Intracellular metabolites in human BT-474 breast cancer cells after 1 mM dimethylmalonate for 24 h

Dimethylmalonate crosses cell membranes and is hydrolysed inside the cell to malonate, which competitively blocks succinate dehydrogenase (complex II). BT-474 human breast cancer cells were treated for 24 h and compared with vehicle controls by targeted LC-MS/MS of polar metabolites.

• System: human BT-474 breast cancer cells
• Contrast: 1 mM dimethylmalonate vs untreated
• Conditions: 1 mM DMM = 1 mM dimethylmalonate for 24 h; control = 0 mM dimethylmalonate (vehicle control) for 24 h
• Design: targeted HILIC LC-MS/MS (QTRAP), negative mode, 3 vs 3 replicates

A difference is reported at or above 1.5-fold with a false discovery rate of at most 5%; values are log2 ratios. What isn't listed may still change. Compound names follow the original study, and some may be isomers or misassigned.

Of 74 compounds tested, 1 was higher and 2 lower in “1 mM DMM” than in “control”.

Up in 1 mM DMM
• Malonic acid — +3.9, 3/3 agree

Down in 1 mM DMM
• Lactic acid — -0.7, 3/3 agree
• Pyruvic acid — -0.6, 3/3 agree

Malonate accumulates strongly, while lactate and pyruvate fall modestly. This points to an early effect on glycolytic end products alongside the loading of the inhibitor.